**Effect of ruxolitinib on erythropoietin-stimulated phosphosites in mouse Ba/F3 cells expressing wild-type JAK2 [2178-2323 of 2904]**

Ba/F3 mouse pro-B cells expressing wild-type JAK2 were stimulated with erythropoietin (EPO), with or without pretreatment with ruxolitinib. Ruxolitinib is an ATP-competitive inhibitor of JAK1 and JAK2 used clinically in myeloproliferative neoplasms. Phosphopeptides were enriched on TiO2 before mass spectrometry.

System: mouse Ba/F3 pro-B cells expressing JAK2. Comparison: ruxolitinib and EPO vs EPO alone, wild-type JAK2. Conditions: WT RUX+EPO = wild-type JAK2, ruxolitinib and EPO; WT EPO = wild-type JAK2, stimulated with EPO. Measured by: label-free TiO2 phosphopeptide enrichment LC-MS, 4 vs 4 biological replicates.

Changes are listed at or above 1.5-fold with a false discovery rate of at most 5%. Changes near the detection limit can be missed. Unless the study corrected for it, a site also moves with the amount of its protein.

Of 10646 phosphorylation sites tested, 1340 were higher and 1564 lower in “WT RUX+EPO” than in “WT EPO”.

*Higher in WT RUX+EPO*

| symbol | site | protein id | name | factor | replicates agreeing | q |
| --- | --- | --- | --- | --- | --- | --- |
| Eif2s2 | S2 | Q99L45 | Eukaryotic translation initiation factor 2 subunit 2 | 1.7-fold | 4/4 | 0.008 |
| Ripor1 | T330 | Q68FE6 | Rho family-interacting cell polarization regulator 1 | 1.7-fold | 3/3 | 0.04 |
| Ncor1 | S2451 | Q60974 | Nuclear receptor corepressor 1 | 1.7-fold | 4/4 | 0.009 |
| Ncor1 | S779 | Q60974 | Nuclear receptor corepressor 1 | 1.7-fold | 4/4 | 0.004 |
| Rere | S1105 | Q80TZ9 | Arginine-glutamic acid dipeptide repeats protein | 1.7-fold | 4/4 | 0.003 |
| Ptprc | S964 | P06800 | Receptor-type tyrosine-protein phosphatase C | 1.7-fold | 4/4 | 0.005 |
| Enah | S740 | Q03173 | Protein enabled homolog | 1.7-fold | 4/4 | 0.02 |
| Srrm1 | T913 | Q52KI8 | Serine/arginine repetitive matrix protein 1 | 1.7-fold | 4/4 | 0.002 |
| Ercc5 | S572 | P35689 | DNA excision repair protein ERCC-5 | 1.7-fold | 4/4 | 0.03 |
| Acin1 | S389 | Q9JIX8 | Apoptotic chromatin condensation inducer in the nucleus | 1.7-fold | 4/4 | 0.003 |
| Rnf20 | S553 | Q5DTM8 | E3 ubiquitin-protein ligase BRE1A | 1.7-fold | 4/4 | 0.01 |
| Irf2bp2 | S250 | E9Q1P8 | Interferon regulatory factor 2-binding protein 2 | 1.7-fold | 4/4 | 0.04 |
| Gapvd1 | S758 | Q6PAR5 | GTPase-activating protein and VPS9 domain-containing protein 1 | 1.7-fold | 4/4 | 0.003 |
| Plekho2 | S403 | Q8K124 | Pleckstrin homology domain-containing family O member 2 | 1.7-fold | 4/4 | 0.008 |
| Tgif1 | S157 and/or S162 | P70284 | Homeobox protein TGIF1 | 1.7-fold | 2/2 | 0.03 |
| Tfe3 | S557 | Q64092 | Transcription factor E3 | 1.7-fold | 4/4 | 0.002 |
| Ssh3 | S560 and/or S561 | Q8K330 | Protein phosphatase Slingshot homolog 3 | 1.7-fold | 4/4 | 0.02 |
| Samsn1 | S97 | P57725 | SAM domain-containing protein SAMSN-1 | 1.7-fold | 4/4 | 0.005 |
| Ncor2 | S1016 | Q9WU42 | Nuclear receptor corepressor 2 | 1.7-fold | 2/2 | 0.04 |
| Tcof1 | T171 | O08784 | Treacle protein | 1.7-fold | 4/4 | 0.008 |
| Rbl2 | S684 | Q64700 | Retinoblastoma-like protein 2 | 1.7-fold | 4/4 | 0.05 |
| Ptk2b | S375 | Q9QVP9 | Protein-tyrosine kinase 2-beta | 1.7-fold | 4/4 | 0.04 |
| Irf2bp1 | S66 | Q8R3Y8 | Interferon regulatory factor 2-binding protein 1 | 1.7-fold | 4/4 | 0.02 |
| Bptf | S2462 | A2A654 | Bromodomain PHD finger transcription factor | 1.7-fold | 4/4 | 0.003 |
| Ncor1 | S2449 | Q60974 | Nuclear receptor corepressor 1 | 1.7-fold | 4/4 | 0.02 |
| Atg9a | S828 | Q68FE2 | Autophagy-related protein 9A | 1.7-fold | 4/4 | 0.004 |
| Pum2 | S136 | Q80U58 | Pumilio homolog 2 | 1.7-fold | 4/4 | 0.004 |
| Pank1 | S165 | Q8K4K6 | Pantothenate kinase 1 | 1.7-fold | 4/4 | 0.04 |
| Dnttip2 | S71 | Q8R2M2 | Deoxynucleotidyltransferase terminal-interacting protein 2 | 1.7-fold | 4/4 | 0.005 |
| Gramd1a | S273 | Q8VEF1 | Protein Aster-A | 1.7-fold | 4/4 | 0.009 |
| Esrra | S22 | O08580 | Steroid hormone receptor ERR1 | 1.7-fold | 4/4 | 0.02 |
| Kansl1 | S925 | Q80TG1 | KAT8 regulatory NSL complex subunit 1 | 1.7-fold | 4/4 | 0.05 |
| Rad54l2 | S1168 and/or S1171 | Q99NG0 | Helicase ARIP4 | 1.7-fold | 4/4 | 0.005 |
| Dnttip2 | S80 | Q8R2M2 | Deoxynucleotidyltransferase terminal-interacting protein 2 | 1.7-fold | 4/4 | 0.008 |
| Hexim2 | S75 | Q3TVI4 | Protein HEXIM2 | 1.7-fold | 4/4 | 0.009 |
| Cybc1 | S170 | Q3TYS2 | Cytochrome b-245 chaperone 1 | 1.7-fold | 4/4 | 0.04 |
| Rprd2 | T742 | Q6NXI6 | Regulation of nuclear pre-mRNA domain-containing protein 2 | 1.7-fold | 4/4 | 0.01 |
| Rnf214 | S511 | Q8BFU3 | RING finger protein 214 | 1.7-fold | 4/4 | 0.01 |
| Rab44 | S769 | Q8CB87 | Ras-related protein Rab-44 | 1.7-fold | 4/4 | 0.02 |
| Ksr1 | S392 | Q61097 | Kinase suppressor of Ras 1 | 1.7-fold | 4/4 | 0.004 |
| Ttf2 | S119 | Q5NC05 | Transcription termination factor 2 | 1.7-fold | 4/4 | 0.004 |
| Ppp6r3 | T820 | Q922D4 | Serine/threonine-protein phosphatase 6 regulatory subunit 3 | 1.7-fold | 4/4 | 0.01 |
| Tut7 | S884 | Q5BLK4 | Terminal uridylyltransferase 7 | 1.7-fold | 4/4 | 0.01 |
| Tomm70 | S94 | Q9CZW5 | Mitochondrial import receptor subunit TOM70 | 1.7-fold | 4/4 | 0.009 |
| Prr12 | S1373 | E9PYL2 | Proline-rich protein 12 | 1.7-fold | 4/4 | 0.01 |
| Tle4 | S208 | Q62441 | Transducin-like enhancer protein 4 | 1.7-fold | 4/4 | 0.004 |
| Srrm1 | T712 | Q52KI8 | Serine/arginine repetitive matrix protein 1 | 1.7-fold | 4/4 | 0.004 |
| Pdha1 | S300 | P35486 | Pyruvate dehydrogenase E1 component subunit alpha, somatic form, mitochondrial | 1.7-fold | 4/4 | 0.01 |
| Irf2bp2 | S343 | E9Q1P8 | Interferon regulatory factor 2-binding protein 2 | 1.7-fold | 4/4 | 0.003 |
| Nktr | T253 | P30415 | NK-tumor recognition protein | 1.7-fold | 4/4 | 0.004 |
| Stim1 | S519 | P70302 | Stromal interaction molecule 1 | 1.7-fold | 4/4 | 0.02 |
| Zc3hav1 | S324 | Q3UPF5 | Zinc finger CCCH-type antiviral protein 1 | 1.7-fold | 3/3 | 0.03 |
| Anapc4 | S777 | Q91W96 | Anaphase-promoting complex subunit 4 | 1.7-fold | 4/4 | 0.03 |
| Anapc4 | S779 | Q91W96 | Anaphase-promoting complex subunit 4 | 1.7-fold | 4/4 | 0.03 |
| Tfeb | S121 | Q9R210 | Transcription factor EB | 1.7-fold | 4/4 | 0.05 |
| Rere | S1098 | Q80TZ9 | Arginine-glutamic acid dipeptide repeats protein | 1.7-fold | 4/4 | 0.006 |
| Srbd1 | S139 | Q497V5 | S1 RNA-binding domain-containing protein 1 | 1.7-fold | 4/4 | 0.01 |
| Sltm | S201 | Q8CH25 | SAFB-like transcription modulator | 1.7-fold | 4/4 | 0.03 |
| Akap13 | S1892 | E9Q394 | A-kinase anchor protein 13 | 1.7-fold | 4/4 | 0.001 |
| Wwp2 | S211 | Q9DBH0 | NEDD4-like E3 ubiquitin-protein ligase WWP2 | 1.6-fold | 4/4 | 0.03 |
| Polr2a | S1899 | P08775 | DNA-directed RNA polymerase II subunit RPB1 | 1.6-fold | 4/4 | 0.01 |
| Rrp36 | S66 | Q3UFY0 | Ribosomal RNA processing protein 36 homolog | 1.6-fold | 4/4 | 0.05 |
| Sltm | S782 and/or S785 | Q8CH25 | SAFB-like transcription modulator | 1.6-fold | 4/4 | 0.03 |
| Arid4b | S668 | A2CG63 | AT-rich interactive domain-containing protein 4B | 1.6-fold | 4/4 | 0.03 |
| Bud13 | S341 | Q8R149 | BUD13 homolog | 1.6-fold | 4/4 | 0.01 |
| Crtc3 | S62 | Q91X84 | CREB-regulated transcription coactivator 3 | 1.6-fold | 3/3 | 0.03 |
| Fam83h | S871 | Q148V8 | Protein FAM83H | 1.6-fold | 4/4 | 0.02 |
| Camkk2 | S129 | Q8C078 | Calcium/calmodulin-dependent protein kinase kinase 2 | 1.6-fold | 4/4 | 0.04 |
| Arhgef7 | S497 | Q9ES28 | Rho guanine nucleotide exchange factor 7 | 1.6-fold | 4/4 | 0.04 |
| Sin3b | S667 and/or S670 | Q62141 | Paired amphipathic helix protein Sin3b | 1.6-fold | 4/4 | 0.02 |
| Pcf11 | S490 | G3X9Z4 | Pre-mRNA cleavage complex 2 protein Pcf11 | 1.6-fold | 4/4 | 0.01 |
| Rbm12b2 | S658 and/or S665 | Q66JV4 | RNA-binding protein 12B-B | 1.6-fold | 3/3 | 0.02 |
| Srsf11 | S75 | F6XR65 |  | 1.6-fold | 4/4 | 0.05 |

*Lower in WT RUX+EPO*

| gene name | residue | protein id | protein name | factor | replicates agreeing | q |
| --- | --- | --- | --- | --- | --- | --- |
| Arhgef2 | S646 | Q60875 | Rho guanine nucleotide exchange factor 2 | 2-fold | 4/4 | 0.01 |
| Hsp90ab1 | S532 | P11499 | Heat shock protein HSP 90-beta | 2-fold | 4/4 | 0.004 |
| Ankhd1 | S1678 | E9PUR0 | Ankyrin repeat and KH domain containing 1 | 2-fold | 4/4 | 0.004 |
| Cnot4 | S432 | Q8BT14 | CCR4-NOT transcription complex subunit 4 | 2-fold | 4/4 | 0.005 |
| Sqstm1 | T269 | Q64337 | Sequestosome-1 | 2-fold | 4/4 | 0.009 |
| Mdc1 | S160 | Q5PSV9 | Mediator of DNA damage checkpoint protein 1 | 2-fold | 4/4 | 0.05 |
| Lbr | S140 | Q3U9G9 | Delta(14)-sterol reductase LBR | 2-fold | 4/4 | 0.02 |
| Paat | S423 | Q9D2Q3 | ATPase PAAT | 2-fold | 2/2 | 0.02 |
| Trerf1 | T773 | Q8BXJ2 | Transcriptional-regulating factor 1 | 2-fold | 4/4 | 0.004 |
| Fubp1 | S411 | Q91WJ8 | Far upstream element-binding protein 1 | 2-fold | 2/2 | 0.04 |
| Mia2 | S1131 and/or S1143 | Q91ZV0 | Melanoma inhibitory activity protein 2 | 2-fold | 3/3 | 0.02 |
| Supv3l1 | S725 | Q80YD1 | ATP-dependent RNA helicase SUPV3L1, mitochondrial | 2-fold | 4/4 | 0.01 |
| Eif4b | S406 | Q8BGD9 | Eukaryotic translation initiation factor 4B | 2-fold | 4/4 | 0.04 |
| Bcl9 | S916 | Q9D219 | B-cell CLL/lymphoma 9 protein | 2-fold | 2/2 | 0.02 |
| Surf6 | S97 | P70279 | Surfeit locus protein 6 | 2-fold | 4/4 | 0.002 |
| Plec | S4392 | Q9QXS1 | Plectin | 1.9-fold | 4/4 | 0.02 |
| Nmt1 | S47 | O70310 | Glycylpeptide N-tetradecanoyltransferase 1 | 1.9-fold | 3/3 | 0.004 |
| Utp18 | T217 | Q5SSI6 | U3 small nucleolar RNA-associated protein 18 homolog | 1.9-fold | 4/4 | 0.02 |
| Rai1 | S1332 | Q61818 | Retinoic acid-induced protein 1 | 1.9-fold | 4/4 | 0.005 |
| Gatad2b | S335 | Q8VHR5 | Transcriptional repressor p66-beta | 1.9-fold | 4/4 | 0.005 |
| Specc1l | S833 | Q2KN98 | Cytospin-A | 1.9-fold | 4/4 | 0.006 |
| Ube4b | S105 | Q9ES00 | Ubiquitin conjugation factor E4 B | 1.9-fold | 4/4 | 0.03 |
| Rbm12b2 | S277 and/or S279 | Q66JV4 | RNA-binding protein 12B-B | 1.9-fold | 3/3 | 0.005 |
| Gnl1 | S68 | P36916 | Guanine nucleotide-binding protein-like 1 | 1.9-fold | 2/2 | 0.02 |
| Rhbdf2 | S87 | Q80WQ6 | Inactive rhomboid protein 2 | 1.9-fold | 3/3 | 0.008 |
| C2cd5 | S659 | Q7TPS5 | C2 domain-containing protein 5 | 1.9-fold | 4/4 | 0.005 |
| Dync1li1 | S510 | Q8R1Q8 | Cytoplasmic dynein 1 light intermediate chain 1 | 1.9-fold | 4/4 | 0.003 |
| Nol8 | S725 and/or S728 | Q3UHX0 | Nucleolar protein 8 | 1.9-fold | 4/4 | 0.009 |
| Ralgapa1 | S1477 | Q6GYP7 | Ral GTPase-activating protein subunit alpha-1 | 1.9-fold | 4/4 | 0.04 |
| Cabin1 | S1752 | G3X8Q1 | Calcineurin-binding protein cabin-1 | 1.9-fold | 3/3 | 0.01 |
| Mff | S146 | Q6PCP5 | Mitochondrial fission factor | 1.9-fold | 4/4 | 0.02 |
| Fhod1 | S502 | Q6P9Q4 | FH1/FH2 domain-containing protein 1 | 1.9-fold | 4/4 | 0.001 |
| Gys1 | S728 | Q9Z1E4 | Glycogen [starch] synthase, muscle | 1.9-fold | 2/2 | 0.02 |
| Hspa4 | T540 | Q61316 | Heat shock 70 kDa protein 4 | 1.9-fold | 4/4 | 0.001 |
| Tcof1 | S538 | O08784 | Treacle protein | 1.9-fold | 3/3 | 0.04 |
| Gpatch8 | S1082 | A2A6A1 | G patch domain-containing protein 8 | 1.9-fold | 4/4 | 0.02 |
| Trpm7 | S1858 | Q923J1 | Transient receptor potential cation channel subfamily M member 7 | 1.9-fold | 4/4 | 0.05 |
| Eif4g1 | S1211 | Q6NZJ6 | Eukaryotic translation initiation factor 4 gamma 1 | 1.9-fold | 4/4 | 0.04 |
| Zzef1 | T1519 | Q5SSH7 | Zinc finger ZZ-type and EF-hand domain-containing protein 1 | 1.9-fold | 2/2 | 0.02 |
| Cep170 | S829 | Q6A065 | Centrosomal protein of 170 kDa | 1.9-fold | 4/4 | 0.004 |
| Ppfibp1 | S355 | Q8C8U0 | Liprin-beta-1 | 1.9-fold | 3/3 | 0.01 |
| Cad | S1038 | B2RQC6 | Multifunctional protein CAD | 1.9-fold | 4/4 | 0.02 |
| Zfpm1 | S500 | O35615 | Zinc finger protein ZFPM1 | 1.9-fold | 4/4 | 0.007 |
| Aldh1l1 | S678 | Q8R0Y6 | Cytosolic 10-formyltetrahydrofolate dehydrogenase | 1.9-fold | 2/2 | 0.05 |
| Zmynd8 | S524 | Q3UH28 | Zinc finger, MYND-type containing 8 | 1.9-fold | 3/3 | 0.04 |
| Usp10 | S208 | P52479 | Ubiquitin carboxyl-terminal hydrolase 10 | 1.9-fold | 4/4 | 0.004 |
| Tp53 | S389 | P02340 | Cellular tumor antigen p53 | 1.9-fold | 4/4 | 0.006 |
| Suds3 | S45 | Q8BR65 | Sin3 histone deacetylase corepressor complex component SDS3 | 1.9-fold | 4/4 | 0.02 |
| Shank3 | S482 | Q4ACU6 | SH3 and multiple ankyrin repeat domains protein 3 | 1.9-fold | 2/2 | 0.03 |
| Ahctf1 | S1980 | Q8CJF7 | Protein ELYS | 1.9-fold | 3/3 | 0.02 |
| Zc3hc1 | S394 | Q80YV2 | Zinc finger C3HC-type protein 1 | 1.9-fold | 3/3 | 0.02 |
| Ncl | S605 | P09405 | Nucleolin | 1.9-fold | 3/3 | 0.03 |
| Kat7 | S52 | Q5SVQ0 | Histone acetyltransferase KAT7 | 1.9-fold | 4/4 | 0.004 |
| Sugp1 | S407 | Q8CH02 | SURP and G-patch domain-containing protein 1 | 1.9-fold | 3/3 | 0.01 |
| Ctnnd1 | S252 | P30999 | Catenin delta-1 | 1.9-fold | 3/3 | 0.01 |
| Rbm33 | S1002 | Q9CXK9 | RNA-binding protein 33 | 1.9-fold | 4/4 | 0.005 |
| Wiz | T1049 | O88286 | Protein Wiz | 1.9-fold | 4/4 | 0.002 |
| Utp18 | S118 | Q5SSI6 | U3 small nucleolar RNA-associated protein 18 homolog | 1.9-fold | 4/4 | 0.02 |
| Polh | S659 | Q9JJN0 | DNA polymerase eta | 1.9-fold | 4/4 | 0.01 |
| Pom121 | T604 | Q8K3Z9 | Nuclear envelope pore membrane protein POM 121 | 1.9-fold | 4/4 | 0.007 |
| Sub1 | S52 and/or S55 | P11031 | Activated RNA polymerase II transcriptional coactivator p15 | 1.9-fold | 4/4 | 0.01 |
| Rrp12 | S1050 | Q6P5B0 | RRP12-like protein | 1.9-fold | 3/3 | 0.02 |
| Gab2 | S623 | Q9Z1S8 | GRB2-associated-binding protein 2 | 1.9-fold | 4/4 | 0.02 |
| Trappc9 | S953 | Q3U0M1 | Trafficking protein particle complex subunit 9 | 1.9-fold | 4/4 | 0.04 |
| Cdyl | S203 | Q9WTK2 | Chromodomain Y-like protein | 1.9-fold | 4/4 | 0.05 |
| Arfgap3 | T202 | Q9D8S3 | ADP-ribosylation factor GTPase-activating protein 3 | 1.9-fold | 4/4 | 0.02 |
| Ncl | S577 | P09405 | Nucleolin | 1.9-fold | 4/4 | 0.006 |
| Pcm1 | S93 | Q9R0L6 | Pericentriolar material 1 protein | 1.9-fold | 4/4 | 0.03 |
| Plpp6 | S24 | Q9D4F2 | Polyisoprenoid diphosphate/phosphate phosphohydrolase PLPP6 | 1.9-fold | 4/4 | 0.03 |
| Sp2 | S78 | Q9D2H6 | Transcription factor Sp2 | 1.9-fold | 4/4 | 0.008 |
| Git1 | S605 | Q68FF6 | ARF GTPase-activating protein GIT1 | 1.9-fold | 3/3 | 0.009 |
| Nup188 | S1719 | Q6ZQH8 | Nucleoporin NUP188 | 1.9-fold | 4/4 | 0.01 |
| Mcph1 | S552 | Q7TT79 | Microcephalin | 1.9-fold | 4/4 | 0.01 |